# Foreskin metabolites in boys with severe (Type III) hypospadias compared with unaffected boys

Type III is the most severe grade of hypospadias, a congenital displacement of the urethral opening toward the base of the penis. Foreskin removed during urethral repair in these boys was compared with foreskin from boys of similar age having elective circumcision. Small molecules were measured by gas chromatography–mass spectrometry.

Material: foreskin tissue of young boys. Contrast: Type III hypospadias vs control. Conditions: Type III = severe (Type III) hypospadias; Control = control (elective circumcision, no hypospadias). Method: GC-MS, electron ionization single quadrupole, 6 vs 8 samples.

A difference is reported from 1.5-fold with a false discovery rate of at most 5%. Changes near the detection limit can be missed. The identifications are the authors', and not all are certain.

Of 35 compounds tested, none was higher and 1 lower in “Type III” than in “Control”.

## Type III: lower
Molecule	Fold	Consistent replicates	q
Methionine	2.6×	6/6	0.05

Methionine, an essential sulfur-containing amino acid and the precursor of the methyl donor S-adenosylmethionine, is lower in Type III tissue. Control tissue came from circumcision rather than repair surgery, which is a possible source of difference besides the condition itself.